**Proximity partners of LYN kinase in human Flp-In T-REx 293 cells by miniTurbo BioID (rows 1–302 of 604)**

LYN, a Src-family tyrosine kinase, was fused to the promiscuous biotin ligase miniTurbo and expressed from a doxycycline-inducible locus in human HEK293-derived cells. Biotin was added for one hour so that proteins near the bait became biotinylated, and these were captured on streptavidin. A GFP–miniTurbo fusion, handled the same way, marks background labelling by a freely diffusing enzyme. Both lines were treated with DMSO as vehicle.

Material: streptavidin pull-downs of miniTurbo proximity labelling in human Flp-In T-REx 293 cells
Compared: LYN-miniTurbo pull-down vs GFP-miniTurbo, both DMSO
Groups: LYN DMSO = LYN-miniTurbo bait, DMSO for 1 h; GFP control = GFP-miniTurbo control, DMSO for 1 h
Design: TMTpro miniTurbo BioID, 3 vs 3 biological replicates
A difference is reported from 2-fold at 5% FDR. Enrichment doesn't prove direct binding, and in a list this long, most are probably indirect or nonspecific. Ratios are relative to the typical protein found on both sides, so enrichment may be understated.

Of 2919 proteins compared, 604 were enriched.

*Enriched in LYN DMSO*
gene,fold_change,same_direction_in
LYN,49x,3/3
CDC42EP3,37x,3/3
FRMD4B,24x,3/3
MARVELD2,24x,3/3
OCLN,21x,3/3
JAM3,19x,3/3
CXADR,17x,3/3
F11R,16x,3/3
MCAM,16x,3/3
C1orf21,15x,3/3
TENM3,15x,3/3
SLC9A1,14x,3/3
ITGB1,14x,3/3
FLVCR1,14x,3/3
SRC,13x,3/3
YES1,13x,3/3
FMN2,13x,3/3
DSG2,13x,3/3
CDCA3,13x,3/3
ARAP2,13x,3/3
IFNGR1,12x,3/3
EFNB1,12x,3/3
SLC19A1,12x,3/3
TMEM237,12x,3/3
CNKSR3,12x,3/3
EPB41L5,12x,3/3
SLC3A2,12x,3/3
EPHA3,12x,3/3
PLEKHA7,12x,3/3
FYN,11x,3/3
SLC4A7,11x,3/3
ATP7A,11x,3/3
ADCY9,11x,3/3
PAG1,11x,3/3
GNA12,11x,3/3
ABCC5,11x,3/3
PPFIBP1,11x,3/3
VMP1,11x,3/3
MARCKSL1,11x,3/3
AKAP5,11x,3/3
BASP1,11x,3/3
CTNND1,11x,3/3
RFTN1,11x,3/3
ZDHHC5,10x,3/3
RELL1,10x,3/3
SNAP23,10x,3/3
DAG1,10x,3/3
GPRIN3,10x,3/3
EPB41L2,10x,3/3
SLC1A5,10x,3/3
VANGL1,10x,3/3
PTPRG,10x,3/3
PCDH7,10x,3/3
SLC4A10,10x,3/3
USP6NL,9.9x,3/3
SLCO4A1,9.8x,3/3
SLC30A1,9.8x,3/3
MET,9.5x,3/3
SLC5A3,9.5x,3/3
CBARP,9.5x,3/3
PLXNA1,9.4x,3/3
CNNM3,9.2x,3/3
SCARB1,9.1x,3/3
SPTAN1,9.1x,3/3
DLG2,9.1x,3/3
EPB41L3,9x,3/3
TXNL1,8.9x,3/3
NETO2,8.9x,3/3
MPZL1,8.8x,3/3
GPRIN1,8.8x,3/3
DLG1,8.7x,3/3
SEMA6A,8.7x,3/3
PSD3,8.7x,3/3
FAM171A2,8.7x,3/3
UTRN,8.7x,3/3
EFR3B,8.5x,3/3
FMNL2,8.5x,3/3
DEPDC1B,8.5x,3/3
SLC12A2,8.5x,3/3
EPHA2,8.5x,3/3
JUP,8.4x,3/3
RAI14,8.4x,3/3
GAB1,8.4x,3/3
KIRREL1,8.3x,3/3
FARP1,8.2x,3/3
NECTIN2,8.2x,3/3
PTPN14,8.1x,3/3
FAM171A1,8x,3/3
ADD3,7.9x,3/3
ERBIN,7.9x,3/3
EPB41,7.8x,3/3
RASA3,7.8x,3/3
RAB23,7.7x,3/3
NOTCH1,7.7x,3/3
FTSJ1,7.6x,3/3
NOTCH2,7.6x,3/3
ATP2B4,7.6x,3/3
CCDC8,7.5x,3/3
STEAP3,7.5x,3/3
ANK3,7.4x,3/3
NIBAN2,7.4x,3/3
ATP2B1,7.3x,3/3
ADGRL2,7.1x,3/3
CDC42EP4,7.1x,3/3
RP2,7.1x,3/3
CAV1,7.1x,3/3
EPB41L4B,7x,3/3
CPNE8,7x,3/3
MPP7,6.9x,3/3
NEO1,6.9x,3/3
PIK3R2,6.9x,3/3
NUMB,6.8x,3/3
AFDN,6.8x,3/3
SLC38A1,6.8x,3/3
PLCH1,6.7x,3/3
SLC12A6,6.6x,3/3
RASSF8,6.5x,3/3
MINK1,6.5x,3/3
TNPO3,6.5x,3/3
NCAM1,6.4x,3/3
PHLDB1,6.4x,3/3
PLEKHO2,6.3x,3/3
ADD1,6.2x,3/3
DZIP1,6.2x,3/3
RASAL2,6.1x,3/3
UNC5B,6.1x,3/3
EGFR,6.1x,3/3
ROR2,6.1x,3/3
GTPBP2,6.1x,3/3
STOM,6x,3/3
SH3BP4,6x,3/3
PHACTR2,5.9x,3/3
PKP2,5.9x,3/3
SLC12A7,5.9x,3/3
PLEKHA1,5.9x,3/3
JPH1,5.9x,3/3
MARK3,5.9x,3/3
STXBP3,5.9x,3/3
DSC2,5.8x,3/3
FLOT2,5.8x,3/3
ROBO2,5.7x,3/3
DST,5.6x,3/3
ARF6,5.6x,3/3
TIAM1,5.6x,3/3
PALS2,5.5x,3/3
RNF149,5.5x,3/3
SLC4A2,5.4x,3/3
ERBB2,5.4x,3/3
FAM83B,5.4x,3/3
EPB41L1,5.4x,3/3
UGGT2,5.4x,3/3
CADM1,5.4x,3/3
SLC39A14,5.4x,3/3
EFNB2,5.4x,3/3
DISP1,5.3x,3/3
FERMT2,5.3x,3/3
HLA-A,5.3x,3/3
HLA-C,5.3x,3/3
PKP4,5.2x,3/3
SLC16A1,5.2x,3/3
ANKRD26,5.2x,3/3
ADD2,5.1x,3/3
FRMD6,5.1x,3/3
DTNA,5.1x,3/3
SEPTIN7,5.1x,3/3
ECE1,5x,3/3
SPTBN1,5x,3/3
CASKIN2,5x,3/3
CTNNA1,5x,3/3
MYO6,5x,3/3
DOCK9,4.9x,3/3
PTPN13,4.9x,3/3
CDC42BPA,4.9x,3/3
CDC42EP1,4.9x,3/3
SLC38A2,4.9x,3/3
SHB,4.9x,3/3
LLGL1,4.8x,3/3
KIDINS220,4.8x,3/3
MARK2,4.8x,3/3
EHD1,4.8x,3/3
SH3PXD2A,4.8x,3/3
DGKD,4.8x,3/3
CHCHD3,4.7x,3/3
PHACTR4,4.7x,3/3
CIBAR1,4.7x,3/3
SLC7A2,4.7x,3/3
WDR20,4.7x,3/3
DCBLD2,4.7x,3/3
EPHA7,4.7x,3/3
SCRIB,4.6x,3/3
CTDSP2,4.6x,3/3
PALS1,4.6x,3/3
ARL13B,4.5x,3/3
OSBPL8,4.5x,3/3
RPL38,4.5x,3/3
CCNY,4.5x,3/3
NFIA,4.5x,3/3
FARP2,4.5x,3/3
BSG,4.5x,3/3
MPDZ,4.4x,3/3
EPS8,4.4x,3/3
CTNNB1,4.4x,3/3
SNRPD1,4.4x,3/3
SCAMP1,4.3x,3/3
PIP5K1A,4.3x,3/3
RAB5B,4.3x,3/3
ROR1,4.2x,3/3
PLD1,4.2x,3/3
WDR6,4.2x,3/3
PTPN3,4.2x,3/3
SEPTIN11,4.2x,3/3
MARCKS,4.2x,3/3
CEMIP2,4.2x,3/3
PLEKHA6,4.2x,3/3
NDUFAF2,4.2x,3/3
PLEKHA5,4.1x,3/3
PCDH9,4.1x,3/3
MAPKAP1,4.1x,3/3
DCTN1,4x,3/3
LZTS2,4x,3/3
HYCC1,4x,3/3
TNIK,4x,3/3
ANKRD46,4x,3/3
WASF1,4x,3/3
LRIG1,4x,3/3
DOK1,3.9x,3/3
VAMP3,3.9x,3/3
AHCYL1,3.9x,3/3
C2CD5,3.9x,3/3
LRRC1,3.9x,3/3
NF2,3.9x,3/3
EHD4,3.9x,3/3
CCDC120,3.9x,3/3
MYO1B,3.8x,3/3
ARHGAP39,3.8x,3/3
ZC3HAV1,3.8x,3/3
PARD3,3.8x,3/3
IQGAP2,3.8x,3/3
IRS4,3.8x,3/3
PLXNB2,3.7x,3/3
ROBO1,3.7x,3/3
FRS2,3.7x,3/3
H2BC26,3.7x,3/3
AKT2,3.7x,3/3
AKAP12,3.7x,3/3
C2CD2L,3.7x,3/3
DAD1,3.7x,3/3
PDE8A,3.6x,3/3
RAB1B,3.6x,3/3
SLC29A1,3.6x,3/3
CHUK,3.6x,3/3
OTUD7B,3.6x,3/3
NISCH,3.6x,3/3
HYCC2,3.6x,3/3
PARD3B,3.6x,3/3
ACSL4,3.6x,3/3
LSR,3.5x,3/3
UTP4,3.5x,3/3
ANKRD13C,3.5x,3/3
PSMC1,3.5x,3/3
STX7,3.5x,3/3
RPL27A,3.5x,3/3
DENND4C,3.5x,3/3
RPL8,3.5x,3/3
ZZZ3,3.4x,3/3
RALGPS2,3.4x,3/3
CEP89,3.4x,3/3
CNP,3.4x,3/3
RPL26,3.4x,3/3
RAB11FIP2,3.4x,3/3
RAC1,3.4x,3/3
ATP1A1,3.4x,3/3
ANKS6,3.4x,3/3
RAB21,3.4x,3/3
POTEF,3.4x,3/3
WASF2,3.3x,3/3
PLCB1,3.3x,3/3
ECHS1,3.3x,3/3
RPN2,3.3x,3/3
MAGI1,3.3x,3/3
PPP1R9A,3.3x,3/3
PAK4,3.3x,3/3
FGD6,3.3x,3/3
DENND6A,3.2x,3/3
SLC39A10,3.2x,3/3
BAIAP2,3.2x,3/3
PODXL,3.2x,3/3
TBC1D10B,3.2x,3/3
KRR1,3.2x,3/3
ADCY3,3.2x,3/3
DMD,3.2x,3/3
TECR,3.2x,3/3
ARHGEF26,3.2x,3/3
BAIAP2L1,3.2x,3/3
NCK2,3.2x,3/3
CDC42BPB,3.1x,3/3
ARVCF,3.1x,3/3
DDX54,3.1x,3/3
CTNNAL1,3.1x,3/3
FNBP1L,3.1x,3/3
PACSIN2,3.1x,3/3
SRP9,3.1x,3/3

The most enriched neighbours are tight-junction and adhesion proteins such as occludin, MARVELD2, JAM-A, JAM-C and CXADR, together with the related kinases SRC and YES1. This fits LYN being a lipid-anchored kinase on the inner face of the plasma membrane. The bait is overexpressed, so the labelling radius reflects an induced fusion rather than endogenous LYN.